== Daidzein sulfate ==

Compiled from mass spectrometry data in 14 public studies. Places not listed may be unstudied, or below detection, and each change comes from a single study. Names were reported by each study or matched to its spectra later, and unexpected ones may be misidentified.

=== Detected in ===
  blood plasma (Mus musculus); 3 studies
  urine (Homo sapiens); 2 studies
  cecal contents (Mus musculus); 2 studies
  blood serum (Mus musculus); 2 studies
  right ventricle (Rattus norvegicus); 2 studies
  cecal contents (Mus musculus with Clostridioides difficile); 1 study
  feces (Mus musculus); 1 study
  blood plasma (Mus musculus with Plasmodium chabaudi); 1 study
  cecum (Mus musculus with Escherichia coli); 1 study
  cecum (Mus musculus); 1 study
  colon mucosa (Mus musculus); 1 study
  proximal small intestine contents (Mus musculus); 1 study
  mid small intestine contents (Mus musculus); 1 study
  distal small intestine contents (Mus musculus); 1 study
  blood plasma (Rattus norvegicus); 1 study

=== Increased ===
  antibiotic cocktail vs normal drinking water, both exposed to air — serum of adult male C57BL/6J mice — 2.8x (n=7)
  amoxicillin vs vehicle — luminal contents of the cecum of C57BL/6 mice — 520x (n=6)
  amoxicillin vs vehicle — luminal contents of the colon of C57BL/6 mice — 120x (n=5)
  amoxicillin vs vehicle — luminal contents of the distal small intestine of C57BL/6 mice — 3.9x (n=6)
  amoxicillin vs vehicle — luminal contents of the mid small intestine of C57BL/6 mice — 3.8x (n=6)
  4-day vegetarian diet vs habitual omnivorous diet — urine of healthy omnivorous adult women — 8.6x (n=35)

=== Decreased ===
  Plasmodium chabaudi infection vs uninfected — plasma of female NZO/HILtJ mice — 1.9x (n=10)
  30 h after C. difficile challenge vs before challenge — cecal content of cefoperazone-treated adult C57BL/6 mice — 2x (n=7)